# Macaca fascicularis NAGK (N-acetyl-D-glucosamine kinase)

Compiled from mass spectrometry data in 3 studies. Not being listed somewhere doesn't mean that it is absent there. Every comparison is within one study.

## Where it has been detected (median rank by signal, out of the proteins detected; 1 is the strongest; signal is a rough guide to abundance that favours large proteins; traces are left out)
- spinal cord: #980 of 5200 (1 study)
- cerebral cortex: #1900 of 5300 (1 study)
- sperm: #1000 of 1500 (1 study)

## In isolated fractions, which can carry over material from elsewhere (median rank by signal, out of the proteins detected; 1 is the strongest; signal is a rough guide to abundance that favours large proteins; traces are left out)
- cerebral cortex, synaptosomes: #1900 of 7900 (1 study)

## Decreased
- cryopreservation without AFP III vs fresh [sperm of adult cynomolgus macaques]: 2.1x (n=3)